# Danio rerio ptpmt1 (protein tyrosine phosphatase, mitochondrial 1)

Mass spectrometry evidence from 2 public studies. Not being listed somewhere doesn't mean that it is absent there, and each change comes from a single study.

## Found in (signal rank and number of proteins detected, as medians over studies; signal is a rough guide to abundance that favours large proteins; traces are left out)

ventricle	rank 2200 of 5000 (1 study)
larval trunk	rank 2900 of 6800 (1 study)
atrium	rank 2600 of 5300 (1 study)